# SAUSA300_1229, Hydrolase, haloacid dehalogenase-like family in Staphylococcus aureus

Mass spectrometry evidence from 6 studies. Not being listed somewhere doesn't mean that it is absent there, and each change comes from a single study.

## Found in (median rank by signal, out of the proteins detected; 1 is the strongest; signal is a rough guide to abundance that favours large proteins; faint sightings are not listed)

  cultured cells — no. 510 of 1400 (6 studies, 320 to 610)

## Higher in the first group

  cells of Staphylococcus aureus USA300 LAC grown in TSB | 16 h vs 3 h of growth | 1.6× (n=4)

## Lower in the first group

  secreted proteins from Staphylococcus aureus USA300 LAC cultures grown in TSB | 16 h vs 3 h of growth | 2× (n=4)